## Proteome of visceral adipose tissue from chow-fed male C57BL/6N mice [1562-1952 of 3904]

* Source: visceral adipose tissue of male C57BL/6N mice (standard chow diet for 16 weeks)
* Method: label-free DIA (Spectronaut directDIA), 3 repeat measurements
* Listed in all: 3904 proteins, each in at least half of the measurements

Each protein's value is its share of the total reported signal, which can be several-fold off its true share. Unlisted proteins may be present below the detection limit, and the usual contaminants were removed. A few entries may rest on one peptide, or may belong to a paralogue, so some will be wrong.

Fatty acid desaturase 3 (Fads3): 45 ppm; Serine/threonine-protein phosphatase PP1-beta catalytic subunit (Ppp1cb): 45 ppm; Omega-amidase NIT2 (Nit2): 45 ppm; Chitinase-like protein 3 (Chil3): 45 ppm; Afamin (Afm): 45 ppm; Mitochondrial carrier homolog 2 (Mtch2): 45 ppm; Proliferating cell nuclear antigen (Pcna): 45 ppm; COP9 signalosome complex subunit 3 (Cops3): 45 ppm; Inorganic pyrophosphatase 2, mitochondrial (Ppa2): 45 ppm; Nuclear protein localization protein 4 homolog (Nploc4): 45 ppm; RNA-binding protein 10 (Rbm10): 45 ppm; Aldehyde oxidase 1 (Aox1): 45 ppm; CD9 antigen (Cd9): 45 ppm; Myeloid-derived growth factor (Mydgf): 45 ppm; Glycogen phosphorylase, liver form (Pygl): 45 ppm.
cAMP-dependent protein kinase type I-alpha regulatory subunit (Prkar1a): 45 ppm; von Willebrand factor A domain-containing protein 5A (Vwa5a): 45 ppm; Phosphatidylethanolamine-binding protein 2 (Pbp2): 45 ppm, detected in 2 of 3; Geranylgeranyl transferase type-2 subunit alpha (Rabggta): 45 ppm; Aldo-keto reductase family 1 member C18 (Akr1c18): 45 ppm; Ig kappa chain V region Mem5 (P84750): 45 ppm; Alpha-actinin-3 (Actn3): 45 ppm; Transcription elongation factor A protein 1 (Tcea1): 45 ppm; Protein transport protein Sec61 subunit alpha isoform 1 (Sec61a1): 45 ppm; Lysophosphatidic acid phosphatase type 6 (Acp6): 45 ppm; Myosin-1 (Myh1): 45 ppm, detected in 2 of 3; Carbonyl reductase [NADPH] 2 (Cbr2): 45 ppm; A-kinase anchor protein 4 (Akap4): 45 ppm; Peroxisomal bifunctional enzyme (Ehhadh): 45 ppm; Exosome complex component RRP41 (Exosc4): 45 ppm.
UDP-glucose 6-dehydrogenase (Ugdh): 45 ppm; Nicotinamide N-methyltransferase (Nnmt): 45 ppm; Dr1-associated corepressor (Drap1): 45 ppm; Serine/threonine-protein phosphatase 2B catalytic subunit beta isoform (Ppp3cb): 45 ppm; Proteasome subunit beta type-2 (Psmb2): 44 ppm; Prefoldin subunit 2 (Pfdn2): 44 ppm; Tensin-3 (Tns3): 44 ppm; Serine/arginine-rich splicing factor 10 (Srsf10): 44 ppm; ADP-ribose pyrophosphatase, mitochondrial (Nudt9): 44 ppm; Clathrin light chain A (Clta): 44 ppm; D-glutamate cyclase, mitochondrial (Dglucy): 44 ppm; Zinc finger protein ubi-d4 (Dpf2): 44 ppm; RNA-binding protein with multiple splicing 2 (Rbpms2): 44 ppm; Cell division control protein 42 homolog (Cdc42): 44 ppm; Mitochondrial import inner membrane translocase subunit Tim13 (Timm13): 44 ppm.
Hsp90 co-chaperone Cdc37 (Cdc37): 44 ppm; Nucleolysin TIAR (Tial1): 44 ppm; Protein phosphatase 1 regulatory subunit 12B (Ppp1r12b): 44 ppm; Selenide, water dikinase 2 (Sephs2): 44 ppm; Eukaryotic translation initiation factor 3 subunit E (Eif3e): 44 ppm; Syntaxin-5 (Stx5): 44 ppm; Protein phosphatase 3 catalytic subunit alpha (Ppp3ca): 44 ppm; Serine-threonine kinase receptor-associated protein (Strap): 44 ppm; Small glutamine-rich tetratricopeptide repeat-containing protein alpha (Sgta): 44 ppm; AN1-type zinc finger protein 6 (Zfand6): 44 ppm; Ras-related protein Rab-9A (Rab9a): 44 ppm; Myosin regulatory light chain 11 (Myl11): 44 ppm, detected in 2 of 3; Sarcoplasmic/endoplasmic reticulum calcium ATPase 1 (Atp2a1): 44 ppm; Major urinary protein 20 (Mup20): 43 ppm; Endoplasmic reticulum metallopeptidase 1 (Ermp1): 43 ppm.
Protein transport protein Sec23A (Sec23a): 43 ppm; Microtubule-associated protein 1A (Map1a): 43 ppm; N-acetylgalactosamine kinase (Galk2): 43 ppm; Large ribosomal subunit protein uL11 (Rpl12): 43 ppm; Tyrosine-protein kinase CSK (Csk): 43 ppm; Myotrophin (Mtpn): 43 ppm; UPF0235 protein C15orf40 homolog (Q9CRC3): 43 ppm; Calcium-binding tyrosine phosphorylation-regulated protein (Cabyr): 43 ppm; Glutamine--fructose-6-phosphate aminotransferase [isomerizing] 2 (Gfpt2): 43 ppm; Haloacid dehalogenase-like hydrolase domain-containing protein 2 (Hdhd2): 43 ppm; 26S proteasome non-ATPase regulatory subunit 4 (Psmd4): 43 ppm; Putative hydrolase DDAH2 (Ddah2): 43 ppm; 3-mercaptopyruvate sulfurtransferase (Mpst): 43 ppm; ADP-ribosylation factor GTPase-activating protein 2 (Arfgap2): 43 ppm; UDP-N-acetylhexosamine pyrophosphorylase (Uap1): 43 ppm.
PDZ and LIM domain protein 4 (Pdlim4): 43 ppm; Cytochrome c oxidase subunit 7A2, mitochondrial (Cox7a2): 43 ppm; Small nuclear ribonucleoprotein-associated protein B (Snrpb): 43 ppm; Gamma-aminobutyric acid type B receptor subunit 1 (Gabbr1): 43 ppm, detected in 2 of 3; Coatomer subunit beta (Copb1): 42 ppm; Small ribosomal subunit protein eS19 (Rps19): 42 ppm; Importin subunit alpha-4 (Kpna3): 42 ppm; Probable ATP-dependent RNA helicase DDX5 (Ddx5): 42 ppm; Glycerol-3-phosphate dehydrogenase, mitochondrial (Gpd2): 42 ppm; Catenin delta-1 (Ctnnd1): 42 ppm; Rho-associated protein kinase 1 (Rock1): 42 ppm; Acyl-coenzyme A diphosphatase NUDT19 (Nudt19): 42 ppm; Pyruvate dehydrogenase phosphatase regulatory subunit, mitochondrial (Pdpr): 42 ppm; RNA-binding protein Musashi homolog 2 (Msi2): 42 ppm; Enhancer of rudimentary homolog (Erh): 42 ppm.
Nuclear cap-binding protein subunit 2 (Ncbp2): 42 ppm; Flap endonuclease 1 (Fen1): 42 ppm; Calpastatin (Cast): 42 ppm; KH domain-containing, RNA-binding, signal transduction-associated protein 1 (Khdrbs1): 42 ppm; Threonine--tRNA ligase 1, cytoplasmic (Tars1): 42 ppm; Mitogen-activated protein kinase kinase kinase 20 (Map3k20): 42 ppm; Protein farnesyltransferase/geranylgeranyltransferase type-1 subunit alpha (Fnta): 42 ppm; FAS-associated factor 1 (Faf1): 42 ppm; Large ribosomal subunit protein eL14 (Rpl14): 42 ppm; Eukaryotic translation initiation factor 4 gamma 1 (Eif4g1): 42 ppm; Periaxin (Prx): 42 ppm; Carnitine O-acetyltransferase (Crat): 42 ppm; Lysyl oxidase homolog 1 (Loxl1): 42 ppm; START domain-containing protein 10 (Stard10): 42 ppm; Transforming acidic coiled-coil-containing protein 1 (Tacc1): 42 ppm.
Leucine zipper transcription factor-like protein 1 (Lztfl1): 42 ppm; Dual specificity mitogen-activated protein kinase kinase 1 (Map2k1): 42 ppm; Protein AMBP (Ambp): 42 ppm; Paxillin (Pxn): 42 ppm; Tapasin (Tapbp): 42 ppm; GDP-fucose protein O-fucosyltransferase 4 (Fut11): 42 ppm; Protein Red (Ik): 42 ppm; Calpain-1 catalytic subunit (Capn1): 42 ppm; Septin-10 (Septin10): 42 ppm; Septin-6 (Septin6): 42 ppm; Alpha-adducin (Add1): 41 ppm; Serine/threonine-protein phosphatase 2A catalytic subunit alpha isoform (Ppp2ca): 41 ppm; Catenin beta-1 (Ctnnb1): 41 ppm; Ras-related protein Rab-5A (Rab5a): 41 ppm; 5'-deoxynucleotidase HDDC2 (Hddc2): 41 ppm.
S-phase kinase-associated protein 1 (Skp1): 41 ppm; Ras-related protein Ral-B (Ralb): 41 ppm; Methionine aminopeptidase 2 (Metap2): 41 ppm; Nuclear receptor-interacting protein 2 (Nrip2): 41 ppm; Ig heavy chain V region 441 (P01806): 41 ppm; Protein lin-7 homolog A (Lin7a): 41 ppm; NADH dehydrogenase [ubiquinone] 1 beta subcomplex subunit 8, mitochondrial (Ndufb8): 41 ppm; ELKS/Rab6-interacting/CAST family member 1 (Erc1): 41 ppm; Syntaxin-17 (Stx17): 41 ppm; Exopolyphosphatase PRUNE1 (Prune1): 41 ppm; Coiled-coil domain-containing protein 22 (Ccdc22): 41 ppm; Myeloid-associated differentiation marker (Myadm): 41 ppm; Leucine-rich repeat-containing protein 59 (Lrrc59): 41 ppm; Scaffold protein ILK (Ilk): 41 ppm; Ferrochelatase, mitochondrial (Fech): 41 ppm.
DnaJ homolog subfamily C member 1 (Dnajc1): 41 ppm; Tektin-3 (Tekt3): 41 ppm; Transmembrane protease serine 13 (Tmprss13): 41 ppm; Multiple myeloma tumor-associated protein 2 homolog (Mmtag2): 41 ppm; Serum paraoxonase/arylesterase 1 (Pon1): 41 ppm; Synaptosomal-associated protein 29 (Snap29): 41 ppm; Mannose-binding protein A (Mbl1): 41 ppm; Complement C1q subcomponent subunit B (C1qb): 41 ppm; Leucine-rich repeat neuronal protein 4 (Lrrn4): 41 ppm, detected in 2 of 3; Triokinase/FMN cyclase (Tkfc): 40 ppm; Glutamate receptor ionotropic, NMDA 3B (Grin3b): 40 ppm; Galectin-3-binding protein (Lgals3bp): 40 ppm; Tubulin polymerization-promoting protein family member 2 (Tppp2): 40 ppm; Cytoglobin (Cygb): 40 ppm; Arginine and glutamate-rich protein 1 (Arglu1): 40 ppm.
Latexin (Lxn): 40 ppm; Mitochondrial carrier homolog 1 (Mtch1): 40 ppm; F-box-like/WD repeat-containing protein TBL1X (Tbl1x): 40 ppm; Coagulation factor XIII B chain (F13b): 40 ppm; ATP-binding cassette sub-family D member 2 (Abcd2): 40 ppm; Dehydrogenase/reductase SDR family member 7 (Dhrs7): 40 ppm; Phosphatidylcholine transfer protein (Pctp): 40 ppm; Histamine N-methyltransferase (Hnmt): 40 ppm; Kinesin-like protein KIF1C (Kif1c): 40 ppm; Nuclear receptor-binding protein (Nrbp1): 40 ppm; ATPase family gene 2 protein homolog A (Afg2a): 40 ppm; V-type proton ATPase 116 kDa subunit a 1 (Atp6v0a1): 40 ppm; Large ribosomal subunit protein uL14 (Rpl23): 40 ppm; Ethylmalonyl-CoA decarboxylase (Echdc1): 40 ppm; Trafficking protein particle complex subunit 2-like protein (Trappc2l): 40 ppm.
Hydroxyacid-oxoacid transhydrogenase, mitochondrial (Adhfe1): 40 ppm; Choline-phosphate cytidylyltransferase A (Pcyt1a): 40 ppm; Proteasome subunit alpha type-7 (Psma7): 40 ppm; Monocarboxylate transporter 1 (Slc16a1): 40 ppm; Treacle protein (Tcof1): 40 ppm; Pre-mRNA-processing factor 6 (Prpf6): 40 ppm; Villin-1 (Vil1): 40 ppm; DnaJ homolog subfamily B member 1 (Dnajb1): 40 ppm; Equilibrative nucleoside transporter 1 (Slc29a1): 40 ppm; Dimethylaniline monooxygenase [N-oxide-forming] 2 (Fmo2): 39 ppm; Protein S100-A4 (S100a4): 39 ppm; Peptidyl-prolyl cis-trans isomerase F, mitochondrial (Ppif): 39 ppm; CD5 antigen-like (Cd5l): 39 ppm; Charged multivesicular body protein 1B1 (Chmp1b1): 39 ppm; B-cell CLL/lymphoma 7 protein family member C (Bcl7c): 39 ppm.
Corticosteroid-binding globulin (Serpina6): 39 ppm; Steroid receptor RNA activator 1 (Sra1): 39 ppm; Coiled-coil and C2 domain-containing protein 1B (Cc2d1b): 39 ppm; Calmodulin-1 (Calm1): 39 ppm; Methyl-CpG-binding protein 2 (Mecp2): 39 ppm; Kinesin light chain 2 (Klc2): 39 ppm; Protein NDRG2 (Ndrg2): 39 ppm; Small COPII coat GTPase SAR1B (Sar1b): 39 ppm; Charged multivesicular body protein 3 (Chmp3): 39 ppm; Dynein light chain 1, cytoplasmic (Dynll1): 39 ppm; Acid ceramidase (Asah1): 39 ppm; Small ribosomal subunit protein bS1m (Mrps28): 39 ppm; Insulin-like growth factor-binding protein 4 (Igfbp4): 39 ppm; Aldehyde dehydrogenase family 3 member A2 (Aldh3a2): 39 ppm; Conserved oligomeric Golgi complex subunit 6 (Cog6): 39 ppm.
Antigen-presenting glycoprotein CD1d1 (Cd1d1): 39 ppm; Sorting nexin-5 (Snx5): 39 ppm; Succinate-semialdehyde dehydrogenase, mitochondrial (Aldh5a1): 39 ppm; Amine oxidase [flavin-containing] A (Maoa): 39 ppm; Lactadherin (Mfge8): 39 ppm; Protein arginine N-methyltransferase 1 (Prmt1): 39 ppm; Drebrin (Dbn1): 39 ppm; 5'(3')-deoxyribonucleotidase, cytosolic type (Nt5c): 39 ppm; Microtubule-associated protein 1B (Map1b): 39 ppm; Coiled-coil domain-containing protein 124 (Ccdc124): 39 ppm; Regulator of microtubule dynamics protein 3 (Rmdn3): 39 ppm; Eukaryotic translation initiation factor 3 subunit D (Eif3d): 39 ppm; NADH dehydrogenase [ubiquinone] 1 alpha subcomplex subunit 3 (Ndufa3): 39 ppm; Dihydropyrimidine dehydrogenase [NADP(+)] (Dpyd): 38 ppm; Eukaryotic translation initiation factor 1A, X-chromosomal (Eif1ax): 38 ppm.
GMP synthase [glutamine-hydrolyzing] (Gmps): 38 ppm; Apoptotic chromatin condensation inducer in the nucleus (Acin1): 38 ppm; Receptor expression-enhancing protein 5 (Reep5): 38 ppm; Dynein light chain roadblock-type 1 (Dynlrb1): 38 ppm; Ethanolamine-phosphate cytidylyltransferase (Pcyt2): 38 ppm; Ubiquitin-like-conjugating enzyme ATG3 (Atg3): 38 ppm; ATP synthase F(0) complex subunit g, mitochondrial (Atp5mg): 38 ppm; Ragulator complex protein LAMTOR1 (Lamtor1): 38 ppm; NADH dehydrogenase [ubiquinone] 1 beta subcomplex subunit 10 (Ndufb10): 38 ppm; DnaJ homolog subfamily A member 3, mitochondrial (Dnaja3): 38 ppm; Polypyrimidine tract-binding protein 3 (Ptbp3): 38 ppm; Nucleosome assembly protein 1-like 4 (Nap1l4): 38 ppm; Glutaredoxin-related protein 5, mitochondrial (Glrx5): 38 ppm; Carbonic anhydrase 4 (Ca4): 38 ppm; Plasma protease C1 inhibitor (Serping1): 38 ppm.
Phenylalanine--tRNA ligase beta subunit (Farsb): 38 ppm; Large ribosomal subunit protein eL33 (Rpl35a): 38 ppm; Pterin-4-alpha-carbinolamine dehydratase 2 (Pcbd2): 38 ppm; BOS complex subunit NOMO1 (Nomo1): 38 ppm; Zona pellucida sperm-binding protein 3 receptor (Zp3r): 38 ppm; Abl interactor 1 (Abi1): 38 ppm; Synaptopodin-2 (Synpo2): 38 ppm; Alpha-synuclein (Snca): 38 ppm; Acyl-CoA dehydrogenase family member 10 (Acad10): 38 ppm; Stromal cell-derived factor 2-like protein 1 (Sdf2l1): 38 ppm; Serine protease 56 (Prss56): 38 ppm; Sarcoplasmic/endoplasmic reticulum calcium ATPase 2 (Atp2a2): 38 ppm; Palmitoyl-protein thioesterase ABHD10, mitochondrial (Abhd10): 38 ppm; Nuclear transport factor 2 (Nutf2): 37 ppm; Translin-associated protein X (Tsnax): 37 ppm.
UAP56-interacting factor (Fyttd1): 37 ppm; Epimerase family protein SDR39U1 (Sdr39u1): 37 ppm, detected in 2 of 3; ATP-dependent RNA helicase DHX15 (Dhx15): 37 ppm; Alpha-mannosidase 2C1 (Man2c1): 37 ppm; Bis(5'-adenosyl)-triphosphatase (Fhit): 37 ppm; Glutamine amidotransferase-like class 1 domain-containing protein 1 (Gatd1): 37 ppm; Transcobalamin-2 (Tcn2): 37 ppm; Peroxisomal acyl-coenzyme A oxidase 1 (Acox1): 37 ppm; GTPase NRas (Nras): 37 ppm; Phospholipid scramblase 3 (Plscr3): 37 ppm; Glycylpeptide N-tetradecanoyltransferase 1 (Nmt1): 37 ppm; Mitochondrial-processing peptidase subunit alpha (Pmpca): 37 ppm; SNARE-associated protein Snapin (Snapin): 37 ppm; Ubiquitin carboxyl-terminal hydrolase MINDY-1 (Mindy1): 37 ppm; Methionine aminopeptidase 1 (Metap1): 37 ppm.
Sideroflexin-1 (Sfxn1): 37 ppm; Guanine nucleotide-binding protein G(I)/G(S)/G(O) subunit gamma-12 (Gng12): 37 ppm; Protein PRRC1 (Prrc1): 37 ppm; Pirin (Pir): 37 ppm; Multifunctional procollagen lysine hydroxylase and glycosyltransferase LH3 (Plod3): 37 ppm; Protein DDI1 homolog 2 (Ddi2): 37 ppm; Gephyrin (Gphn): 37 ppm; RNA transcription, translation and transport factor protein (RTRAF): 37 ppm; Galectin-related protein (Lgalsl): 37 ppm; NADH dehydrogenase [ubiquinone] 1 alpha subcomplex subunit 6 (Ndufa6): 37 ppm; Cold-inducible RNA-binding protein (Cirbp): 37 ppm; Golgi-associated PDZ and coiled-coil motif-containing protein (Gopc): 36 ppm; 5'-AMP-activated protein kinase catalytic subunit alpha-1 (Prkaa1): 36 ppm; Dynamin-1-like protein (Dnm1l): 36 ppm; Nucleoside diphosphate kinase A (Nme1): 36 ppm.
RNA-binding protein FXR1 (Fxr1): 36 ppm; Cdc42 effector protein 1 (Cdc42ep1): 36 ppm; Methyltransferase-like 26 (Mettl26): 36 ppm; Peroxiredoxin-like 2A (Prxl2a): 36 ppm; Ubiquitin-fold modifier-conjugating enzyme 1 (Ufc1): 36 ppm; Phosphatidylethanolamine-binding protein 4 (Pebp4): 36 ppm; Trans-L-3-hydroxyproline dehydratase (L3hypdh): 36 ppm; AP-2 complex subunit sigma (Ap2s1): 36 ppm; Unconventional myosin-Id (Myo1d): 36 ppm; Large ribosomal subunit protein P1 (Rplp1): 36 ppm; Ferroptosis suppressor protein 1 (Aifm2): 36 ppm; AP-2 complex subunit alpha-2 (Ap2a2): 36 ppm; Protein PRRC2C (Prrc2c): 36 ppm; Alpha-1B-glycoprotein (A1bg): 36 ppm; Leukocyte elastase inhibitor A (Serpinb1a): 36 ppm.
Ras GTPase-activating protein-binding protein 2 (G3bp2): 36 ppm; Complement C1q and tumor necrosis factor-related protein 9 (C1qtnf9): 36 ppm; Pleckstrin homology-like domain family A member 3 (Phlda3): 36 ppm; Mannose-1-phosphate guanylyltransferase catalytic subunit beta (Gmppb): 36 ppm; Cdc42 effector protein 4 (Cdc42ep4): 36 ppm; Gasdermin-D (Gsdmd): 36 ppm; Large ribosomal subunit protein uL10 (Rplp0): 36 ppm; Serine protease HTRA2, mitochondrial (Htra2): 36 ppm; Small ribosomal subunit protein uS15 (Rps13): 36 ppm; Insulin-like growth factor-binding protein 7 (Igfbp7): 36 ppm; Protein MAL2 (Mal2): 36 ppm; Bifunctional glutamate/proline--tRNA ligase (Eprs1): 36 ppm; Sodium/potassium-transporting ATPase subunit alpha-4 (Atp1a4): 36 ppm; Thymidylate kinase (Dtymk): 36 ppm; AP-3 complex subunit sigma-1 (Ap3s1): 36 ppm.
Sterol-4-alpha-carboxylate 3-dehydrogenase, decarboxylating (Nsdhl): 36 ppm; Aldose reductase-related protein 2 (Akr1b8): 36 ppm; Intersectin-1 (Itsn1): 35 ppm; Actin-related protein 2/3 complex subunit 1B (Arpc1b): 35 ppm; Proteasome inhibitor PI31 subunit (Psmf1): 35 ppm; Transformer-2 protein homolog alpha (Tra2a): 35 ppm; Guanine nucleotide-binding protein subunit beta-4 (Gnb4): 35 ppm; Estradiol 17-beta-dehydrogenase 11 (Hsd17b11): 35 ppm; Sideroflexin-3 (Sfxn3): 35 ppm; Pre-mRNA-splicing factor RBM22 (Rbm22): 35 ppm; Alpha-1-antitrypsin 1-6 (Serpina1f): 35 ppm; Protein NipSnap homolog 2 (Nipsnap2): 35 ppm; Trafficking protein particle complex subunit 13 (Trappc13): 35 ppm; Eukaryotic translation initiation factor 3 subunit A (Eif3a): 35 ppm; Beta-sarcoglycan (Sgcb): 35 ppm.
Nucleobindin-1 (Nucb1): 35 ppm; FACT complex subunit SPT16 (Supt16h): 35 ppm, detected in 2 of 3; Putative RNA-binding protein Luc7-like 2 (Luc7l2): 35 ppm; Smoothelin (Smtn): 35 ppm; Ribonucleoprotein PTB-binding 1 (Raver1): 35 ppm; DnaJ homolog subfamily A member 4 (Dnaja4): 35 ppm; Regulation of nuclear pre-mRNA domain-containing protein 1B (Rprd1b): 35 ppm; Golgi resident protein GCP60 (Acbd3): 35 ppm; Actin-binding LIM protein 3 (Ablim3): 35 ppm; Splicing factor 45 (Rbm17): 35 ppm; YLP motif-containing protein 1 (Ylpm1): 35 ppm; Ectonucleotide pyrophosphatase/phosphodiesterase family member 5 (Enpp5): 35 ppm; Coagulation factor X (F10): 35 ppm; Scavenger receptor cysteine-rich type 1 protein M130 (Cd163): 35 ppm; Bifunctional phosphoribosylaminoimidazole carboxylase/phosphoribosylaminoimidazole succinocarboxamide synthetase (Paics): 35 ppm.
Ragulator complex protein LAMTOR3 (Lamtor3): 35 ppm; Protein NipSnap homolog 3B (Nipsnap3b): 35 ppm; RNA-binding protein with multiple splicing (Rbpms): 34 ppm; Serine hydroxymethyltransferase, cytosolic (Shmt1): 34 ppm; AP-2 complex subunit alpha-1 (Ap2a1): 34 ppm; UV excision repair protein RAD23 homolog A (Rad23a): 34 ppm; Dehydrogenase/reductase SDR family member 7B (Dhrs7b): 34 ppm; Eukaryotic initiation factor 4A-III (Eif4a3): 34 ppm; Protein ITPRID2 (Itprid2): 34 ppm; LIM and cysteine-rich domains protein 1 (Lmcd1): 34 ppm; Ubiquinone biosynthesis O-methyltransferase, mitochondrial (Coq3): 34 ppm; Glycogen [starch] synthase, muscle (Gys1): 34 ppm; Vacuolar protein sorting-associated protein 4A (Vps4a): 34 ppm; Serine/threonine-protein phosphatase 2A 55 kDa regulatory subunit B delta isoform (Ppp2r2d): 34 ppm; SUZ RNA-binding domain-containing (Szrd1): 34 ppm.
Rho GTPase-activating protein 17 (Arhgap17): 34 ppm; Inosine-5'-monophosphate dehydrogenase 2 (Impdh2): 34 ppm; Serine/arginine-rich splicing factor 9 (Srsf9): 34 ppm; eIF5-mimic protein 2 (Bzw1): 34 ppm; Asparagine synthetase [glutamine-hydrolyzing] (Asns): 34 ppm; Serine/threonine-protein kinase WNK1 (Wnk1): 34 ppm; NmrA-like family domain-containing protein 1 (Nmral1): 34 ppm; Guanine nucleotide-binding protein G(i) subunit alpha-2 (Gnai2): 34 ppm; WD repeat domain phosphoinositide-interacting protein 1 (Wipi1): 34 ppm; Nuclear pore complex protein Nup98-Nup96 (Nup98): 34 ppm; Large ribosomal subunit protein bL21m (Mrpl21): 34 ppm; Peptidyl-prolyl cis-trans isomerase D (Ppid): 34 ppm; Serine/threonine-protein kinase Nek1 (Nek1): 34 ppm, detected in 2 of 3; Leucine-rich repeat-containing protein 47 (Lrrc47): 34 ppm; Vesicle-associated membrane protein 2 (Vamp2): 34 ppm.
PDZ and LIM domain protein 3 (Pdlim3): 34 ppm; D-aminoacyl-tRNA deacylase 1 (Dtd1): 34 ppm; Very-long-chain 3-oxoacyl-CoA reductase (Hsd17b12): 34 ppm; Ornithine transcarbamylase, mitochondrial (Otc): 34 ppm; Cleavage and polyadenylation specificity factor subunit 5 (Nudt21): 34 ppm; Caspase-8 (Casp8): 34 ppm; ATP-dependent (S)-NAD(P)H-hydrate dehydratase (Naxd): 34 ppm; DNA-directed RNA polymerase II subunit RPB3 (Polr2c): 33 ppm, detected in 2 of 3; Valine--tRNA ligase (Vars1): 33 ppm; Methionine-R-sulfoxide reductase B2, mitochondrial (Msrb2): 33 ppm; Aspartyl/asparaginyl beta-hydroxylase (Asph): 33 ppm; UPF0462 protein C4orf33 homolog (D3Ertd751e): 33 ppm; Mth938 domain-containing protein (Aamdc): 33 ppm; Peptidyl-prolyl cis-trans isomerase-like 1 (Ppil1): 33 ppm; 1,5-anhydro-D-fructose reductase (Akr1e2): 33 ppm.
Cell division cycle 5-like protein (Cdc5l): 33 ppm; 1-acyl-sn-glycerol-3-phosphate acyltransferase beta (Agpat2): 33 ppm; ATP-dependent 6-phosphofructokinase, liver type (Pfkl): 33 ppm; Tripeptidyl-peptidase 1 (Tpp1): 33 ppm; Low-density lipoprotein receptor-related protein 2 (Lrp2): 33 ppm; Potassium voltage-gated channel subfamily A member 10 (Kcna10): 33 ppm; Ig kappa chain V-III region PC 2154 (P01674): 33 ppm; Small ribosomal subunit protein eS27 (Rps27): 33 ppm; Alanyl-tRNA editing protein Aarsd1 (Aarsd1): 33 ppm; Acidic leucine-rich nuclear phosphoprotein 32 family member E (Anp32e): 33 ppm; Methionine synthase (Mtr): 33 ppm; Eukaryotic translation initiation factor 1A (Eif1a): 33 ppm; m7GpppX diphosphatase (Dcps): 33 ppm; Importin-5 (Ipo5): 33 ppm; tRNA N6-adenosine threonylcarbamoyltransferase (Osgep): 33 ppm.
Complement C1s-1 subcomponent (C1s1): 33 ppm.